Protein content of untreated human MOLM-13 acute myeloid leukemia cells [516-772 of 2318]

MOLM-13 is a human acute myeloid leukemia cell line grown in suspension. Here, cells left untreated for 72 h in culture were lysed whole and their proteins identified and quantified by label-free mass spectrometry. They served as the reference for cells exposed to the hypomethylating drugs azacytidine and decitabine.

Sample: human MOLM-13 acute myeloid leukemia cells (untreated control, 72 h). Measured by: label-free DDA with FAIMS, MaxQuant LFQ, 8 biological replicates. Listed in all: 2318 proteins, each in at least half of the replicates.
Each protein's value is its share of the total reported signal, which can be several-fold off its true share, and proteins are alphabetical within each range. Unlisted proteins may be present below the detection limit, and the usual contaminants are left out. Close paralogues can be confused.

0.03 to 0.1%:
AIMP2 (Aminoacyl tRNA synthase complex-interacting multifunctional protein 2)
AKR1B1 (Aldo-keto reductase family 1 member B1)
AKR7A3 (Aldo-keto reductase family 7 member A3)
ANXA2 (Annexin A2)
ANXA7 (Annexin A7)
APEX1 (DNA repair nuclease/redox regulator APEX1)
ARHGEF1 (Rho guanine nucleotide exchange factor 1)
ARPC5 (Actin-related protein 2/3 complex subunit 5)
ATAD3A (ATPase family AAA domain-containing protein 3A)
ATP5PB (ATP synthase peripheral stalk subunit b, mitochondrial)
BAG2 (BAG family molecular chaperone regulator 2)
BCAT1 (Branched-chain-amino-acid aminotransferase, cytosolic)
BOP1 (Ribosome biogenesis protein BOP1)
CAPN1 (Calpain-1 catalytic subunit)
CAPRIN1 (Caprin-1)
CES1 (Liver carboxylesterase 1)
CFL1 (Cofilin-1)
CIAO2B (Cytosolic iron-sulfur assembly component 2B)
CSNK2A2 (Casein kinase II subunit alpha')
DBI (Acyl-CoA-binding protein)
DDB1 (DNA damage-binding protein 1)
DDX19A/DDX19B (ATP-dependent RNA helicase DDX19A)
DDX6 (Probable ATP-dependent RNA helicase DDX6)
DLD (Dihydrolipoyl dehydrogenase, mitochondrial)
DNM1L (Dynamin-1-like protein)
DYNC1H1 (Cytoplasmic dynein 1 heavy chain 1)
DYNC1I2 (Cytoplasmic dynein 1 intermediate chain 2)
ECH1 (Delta(3,5)-Delta(2,4)-dienoyl-CoA isomerase, mitochondrial)
EFTUD2 (116 kDa U5 small nuclear ribonucleoprotein component)
EIF3H (Eukaryotic translation initiation factor 3 subunit H)
EIF3L (Eukaryotic translation initiation factor 3 subunit L)
EMG1 (Ribosomal RNA small subunit methyltransferase NEP1)
ETFA (Electron transfer flavoprotein subunit alpha, mitochondrial)
ETFB (Electron transfer flavoprotein subunit beta)
FH (Fumarate hydratase, mitochondrial)
FKBP1A (Peptidyl-prolyl cis-trans isomerase FKBP1A)
FKBP5 (Peptidyl-prolyl cis-trans isomerase FKBP5)
FMNL1 (Formin-like protein 1)
FSCN1 (Fascin)
FXR1 (RNA-binding protein FXR1)
GARS1 (Glycine--tRNA ligase)
GMPS (GMP synthase [glutamine-hydrolyzing])
GPS1 (COP9 signalosome complex subunit 1)
GSN (Gelsolin)
GSS (Glutathione synthetase)
HADH (Hydroxyacyl-coenzyme A dehydrogenase, mitochondrial)
HDGF (Hepatoma-derived growth factor)
HDHD5 (Haloacid dehalogenase-like hydrolase domain-containing 5)
HNRNPR (Heterogeneous nuclear ribonucleoprotein R)
IGF2BP2 (Insulin-like growth factor 2 mRNA-binding protein 2)
JPT1 (Jupiter microtubule associated homolog 1)
KCNAB2 (Voltage-gated potassium channel subunit beta-2)
KPNA4 (Importin subunit alpha-3)
LIG1 (DNA ligase 1)
LMAN2 (Vesicular integral-membrane protein VIP36)
LYPLA1 (Acyl-protein thioesterase 1)
LYPLA2 (Acyl-protein thioesterase 2)
MOGS (Mannosyl-oligosaccharide glucosidase)
MPST (3-mercaptopyruvate sulfurtransferase)
MRI1 (Methylthioribose-1-phosphate isomerase)
MYL6 (Myosin light polypeptide 6)
MYO1G (Unconventional myosin-Ig)
NAT10 (RNA cytidine acetyltransferase)
NCAPG (Condensin complex subunit 3)
NDUFA13 (NADH dehydrogenase [ubiquinone] 1 alpha subcomplex subunit 13)
NDUFS1 (NADH-ubiquinone oxidoreductase 75 kDa subunit, mitochondrial)
NLN (Neurolysin, mitochondrial)
NOSIP (Nitric oxide synthase-interacting protein)
NPM3 (Nucleoplasmin-3)
OLA1 (Obg-like ATPase 1)
OTUB1 (Ubiquitin thioesterase OTUB1)
PARP1 (Poly [ADP-ribose] polymerase 1)
PDLIM1 (PDZ and LIM domain protein 1)
PGAM5 (Serine/threonine-protein phosphatase PGAM5, mitochondrial)
POLD1 (DNA polymerase delta catalytic subunit)
POLE3 (DNA polymerase epsilon subunit 3)
POLR2H (DNA-directed RNA polymerases I, II, and III subunit RPABC3)
POP1 (Ribonucleases P/MRP protein subunit POP1)
PPP5C (Serine/threonine-protein phosphatase 5)
PRDX5 (Peroxiredoxin-5, mitochondrial)
PRG2 (Bone marrow proteoglycan)
PRMT5 (Protein arginine N-methyltransferase 5)
PSMA3 (Proteasome subunit alpha type-3)
PSMB3 (Proteasome subunit beta type-3)
PSMB4 (Proteasome subunit beta type-4)
PSMC1 (26S proteasome regulatory subunit 4)
PSMD11 (26S proteasome non-ATPase regulatory subunit 11)
PSMD7 (26S proteasome non-ATPase regulatory subunit 7)
PSME3 (Proteasome activator complex subunit 3)
PSPC1 (Paraspeckle component 1)
PTPN7 (Tyrosine-protein phosphatase non-receptor type 7)
QARS1 (Glutamine--tRNA ligase)
RAC1/RAC3 (Ras-related C3 botulinum toxin substrate 1)
RAD23B (UV excision repair protein RAD23 homolog B)
RFC3 (Replication factor C subunit 3)
RNASE2 (Non-secretory ribonuclease)
RO60 (RNA-binding protein RO60)
RPL19 (Large ribosomal subunit protein eL19)
RPL21 (Large ribosomal subunit protein eL21)
RPL32 (Large ribosomal subunit protein eL32)
RPL8 (Large ribosomal subunit protein uL2)
RPS11 (Small ribosomal subunit protein uS17)
RPS19 (Small ribosomal subunit protein eS19)
RPS21 (Small ribosomal subunit protein eS21)
SARS2 (Serine--tRNA ligase, mitochondrial)
SDHA (Succinate dehydrogenase [ubiquinone] flavoprotein subunit, mitochondrial)
SEC13 (Protein SEC13 homolog)
SEC23B (Protein transport protein Sec23B)
SEPTIN2 (Septin-2)
SF3B1 (Splicing factor 3B subunit 1)
SH3BGRL3 (SH3 domain-binding glutamic acid-rich-like protein 3)
SLC1A5 (Neutral amino acid transporter B(0))
SLC25A3 (Solute carrier family 25 member 3)
SMC2 (Structural maintenance of chromosomes protein 2)
SMC3 (Structural maintenance of chromosomes protein 3)
SNRPF (Small nuclear ribonucleoprotein F)
SRRM2 (Serine/arginine repetitive matrix protein 2)
SRSF9 (Serine/arginine-rich splicing factor 9)
ST13/ST13P5/ST13P4 (Hsc70-interacting protein)
STK4 (Serine/threonine-protein kinase 4)
STOML2 (Stomatin-like protein 2, mitochondrial)
TAF15 (TATA-binding protein-associated factor 2N)
TAGLN2 (Transgelin-2)
TARDBP (TAR DNA-binding protein 43)
TCERG1 (Transcription elongation regulator 1)
THOP1 (Thimet oligopeptidase)
TIMM44 (Mitochondrial import inner membrane translocase subunit TIM44)
TNPO1 (Transportin-1)
TPR (Nucleoprotein TPR)
TRIM72 (Tripartite motif-containing protein 72)
TTLL12 (Tubulin--tyrosine ligase-like protein 12)
TXN (Thioredoxin)
UBAP2L (Ubiquitin-associated protein 2-like)
VAPA (Vesicle-associated membrane protein-associated protein A)
XRN2 (5'-3' exoribonuclease 2)
YWHAH (14-3-3 protein eta)

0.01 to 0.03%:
ACOT1/ACOT2 (Acyl-coenzyme A thioesterase 1)
ADI1 (Acireductone dioxygenase)
ADSS2 (Adenylosuccinate synthetase isozyme 2)
AHNAK (Neuroblast differentiation-associated protein AHNAK)
AKR1A1 (Aldo-keto reductase family 1 member A1)
ALDOC (Fructose-bisphosphate aldolase C)
AP1M1 (AP-1 complex subunit mu-1)
ARHGAP45 (Rho GTPase-activating protein 45)
ARHGEF2 (Rho guanine nucleotide exchange factor 2)
ARPC1B (Actin-related protein 2/3 complex subunit 1B)
ARRB1 (Beta-arrestin-1)
ATL3 (Atlastin-3)
ATP1B3 (Sodium/potassium-transporting ATPase subunit beta-3)
BAG6 (Large proline-rich protein BAG6)
BUB3 (Mitotic checkpoint protein BUB3)
BZW2 (eIF5-mimic protein 1)
C8orf33 (UPF0488 protein C8orf33)
CAPNS1 (Calpain small subunit 1)
CARM1 (Histone-arginine methyltransferase CARM1)
CDC37 (Hsp90 co-chaperone Cdc37)
CDC40 (Pre-mRNA-processing factor 17)
CDK1 (Cyclin-dependent kinase 1)
CHORDC1 (Cysteine and histidine-rich domain-containing protein 1)
CLNS1A (Methylosome subunit pICln)
COPB1 (Coatomer subunit beta)
CPNE3 (Copine-3)
CSDE1 (Cold shock domain-containing protein E1)
CSTF1 (Cleavage stimulation factor subunit 1)
CUL4A (Cullin-4A)
DBR1 (Lariat debranching enzyme)
DFFA (DNA fragmentation factor subunit alpha)
DIAPH1 (Protein diaphanous homolog 1)
DNAJC3 (DnaJ homolog subfamily C member 3)
EIF4A3 (Eukaryotic initiation factor 4A-III)
EVL (Ena/VASP-like protein)
EXOSC6 (Exosome complex component MTR3)
GET3 (ATPase GET3)
GGA2 (ADP-ribosylation factor-binding protein GGA2)
GOT1 (Aspartate aminotransferase, cytoplasmic)
GRB2 (Growth factor receptor-bound protein 2)
GRWD1 (Glutamate-rich WD repeat-containing protein 1)
GTF2I (General transcription factor II-I)
GTPBP4 (GTP-binding protein 4)
HADHA (Trifunctional enzyme subunit alpha, mitochondrial)
HCLS1 (Hematopoietic lineage cell-specific protein)
HDLBP (Vigilin)
HGH1 (Protein HGH1 homolog)
HMOX2 (Heme oxygenase 2)
HNRNPDL (Heterogeneous nuclear ribonucleoprotein D-like)
HNRNPUL2 (Heterogeneous nuclear ribonucleoprotein U-like protein 2)
HSD17B4 (Peroxisomal multifunctional enzyme type 2)
HSPA4 (Heat shock 70 kDa protein 4)
IGF2R (Cation-independent mannose-6-phosphate receptor)
IRF2BP2 (Interferon regulatory factor 2-binding protein 2)
ITGAL (Integrin alpha-L)
KLC1 (Kinesin light chain 1)
KPNA3 (Importin subunit alpha-4)
LACTB2 (Endoribonuclease LACTB2)
LARP1 (La-related protein 1)
MACROH2A1 (Core histone macro-H2A.1)
MAP1S (Microtubule-associated protein 1S)
MRPL50 (Large ribosomal subunit protein mL50)
NAA15 (N-alpha-acetyltransferase 15, NatA auxiliary subunit)
NCBP1 (Nuclear cap-binding protein subunit 1)
NDUFA5 (NADH dehydrogenase [ubiquinone] 1 alpha subcomplex subunit 5)
NDUFA9 (NADH dehydrogenase [ubiquinone] 1 alpha subcomplex subunit 9, mitochondrial)
NDUFB4 (NADH dehydrogenase [ubiquinone] 1 beta subcomplex subunit 4)
NDUFS8 (NADH dehydrogenase [ubiquinone] iron-sulfur protein 8, mitochondrial)
NOP58 (Nucleolar protein 58)
NSFL1C (NSFL1 cofactor p47)
NSUN2 (RNA cytosine C(5)-methyltransferase NSUN2)
NUDC (Nuclear migration protein nudC)
NUDCD1 (NudC domain-containing protein 1)
PCK2 (Phosphoenolpyruvate carboxykinase [GTP], mitochondrial)
PDCD11 (Protein RRP5 homolog)
PDHB (Pyruvate dehydrogenase E1 component subunit beta, mitochondrial)
PDS5A (Sister chromatid cohesion protein PDS5 homolog A)
PGM2 (Phosphopentomutase)
PLAA (Phospholipase A-2-activating protein)
PLAUR (Urokinase plasminogen activator surface receptor)
PMPCA (Mitochondrial-processing peptidase subunit alpha)
POLR1G (DNA-directed RNA polymerase I subunit RPA34)
PPP1R8 (Nuclear inhibitor of protein phosphatase 1)
PREP (Prolyl endopeptidase)
PRRC2A (Protein PRRC2A)
PSMA7/PSMA8 (Proteasome subunit alpha type-7)
PSMB7 (Proteasome subunit beta type-7)
PSMD5 (26S proteasome non-ATPase regulatory subunit 5)
PTGES3 (Prostaglandin E synthase 3)
PUM3 (Pumilio homolog 3)
PYCR3 (Pyrroline-5-carboxylate reductase 3)
RAB14 (Ras-related protein Rab-14)
RAB7A (Ras-related protein Rab-7a)
RAP1B/RAP1BL (Ras-related protein Rap-1b)
RCC1 (Regulator of chromosome condensation)
RNPEP (Aminopeptidase B)
RPA2 (Replication protein A 32 kDa subunit)
RPS16 (Small ribosomal subunit protein uS9)
SEC24C (Protein transport protein Sec24C)
SEH1L (Nucleoporin SEH1)
SF3A1 (Splicing factor 3A subunit 1)
SF3A3 (Splicing factor 3A subunit 3)
SNW1 (SNW domain-containing protein 1)
STAT3 (Signal transducer and activator of transcription 3)
SUGT1 (Protein SGT1 homolog)
SUPT16H (FACT complex subunit SPT16)
TBCA (Tubulin-specific chaperone A)
TIAL1 (Nucleolysin TIAR)
TMEM43 (Transmembrane protein 43)
TMT1B (Thiol S-methyltransferase TMT1B)
TOP2B (DNA topoisomerase 2-beta)
TUBA1C (Tubulin alpha-1C chain)
TXNL1 (Thioredoxin-like protein 1)
UQCRFS1 (Cytochrome b-c1 complex subunit Rieske, mitochondrial)
USP10 (Ubiquitin carboxyl-terminal hydrolase 10)
VAV1 (Proto-oncogene vav)
VCL (Vinculin)
WASHC5 (WASH complex subunit 5)
WDR26 (WD repeat-containing protein 26)
XPO7 (Exportin-7)
YARS1 (Tyrosine--tRNA ligase, cytoplasmic)